**Bos taurus RPL17 (Large ribosomal subunit protein uL22)**

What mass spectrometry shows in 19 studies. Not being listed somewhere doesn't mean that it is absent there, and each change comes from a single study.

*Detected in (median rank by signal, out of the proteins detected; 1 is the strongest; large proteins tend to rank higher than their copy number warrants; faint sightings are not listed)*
myoblasts | #230 of 4800 (1 study)
soft palate epithelial cells (Bos taurus with Foot-and-mouth disease virus) | #210 of 2400 (1 study)
granulosa cells | #290 of 4100 (1 study)
blastocyst | #200 of 2000 (1 study)
MDBK cells (Bos taurus with Caprine alphaherpesvirus 1) | #340 of 3100 (1 study)
MDBK cells | #350 of 3100 (1 study)
testis | #430 of 4400 (1 study)
anterior pituitary | #490 of 3800 (1 study)
4-6 cell embryo | #320 of 1600 (1 study)
submandibular gland | #470 of 3100 (1 study)
kidney | #980 of 5200 (1 study)
rumen epithelium | #750 of 3000 (1 study)
8-12 cell embryo | #570 of 1600 (1 study)
oocytes | #340 of 560 (1 study)
arcuate nucleus | #1000 of 4300 (1 study)
milk somatic cells | #680 of 1500 (1 study)
embryo | #750 of 1700 (1 study)

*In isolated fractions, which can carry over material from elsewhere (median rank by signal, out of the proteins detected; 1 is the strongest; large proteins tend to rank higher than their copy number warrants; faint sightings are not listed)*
uterine fluid, extracellular vesicles | #110 of 1600 (2 studies, 39 to 170)
liver, membranes | #210 of 1000 (1 study)
fetal bovine serum, small extracellular vesicles | #190 of 800 (1 study)

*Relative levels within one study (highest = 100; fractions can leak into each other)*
blastocyst 100, 4-6 cell embryo 50, 8-12 cell embryo 28

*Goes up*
pools of 4 in vivo-developed embryos from Holstein donor cows | blastocyst vs 8-12 cell stage | 5.9x (n=4)

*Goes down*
primary bovine myoblast lines derived from skeletal muscle and expanded in culture | conventional differentiation medium vs undifferentiated myoblasts in myoblast medium | 1.7x (n=2)

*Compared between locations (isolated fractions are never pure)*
insoluble fraction of lens cortex fiber cells from bovine lenses | outer cortex region 1 vs outer cortex region 2 | 3.5x higher (n=4)
soluble fraction of lens cortex fiber cells from bovine lenses | outer cortex region 1 vs outer cortex region 2 | 3x higher (n=4)